## Chlorocebus sabaeus TFIP11 – Tuftelin-interacting protein 11

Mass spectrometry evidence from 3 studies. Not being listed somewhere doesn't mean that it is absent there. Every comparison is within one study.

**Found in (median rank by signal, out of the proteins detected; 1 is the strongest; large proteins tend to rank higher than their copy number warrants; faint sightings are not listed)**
- COS-7 cells: #3200 of 7900 (1 study)
- Vero E6 cells (Chlorocebus sabaeus with Severe acute respiratory syndrome coronavirus 2): #3600 of 5300 (2 studies, 3000 to 4200)
- Vero E6 cells: #4100 of 6100 (1 study)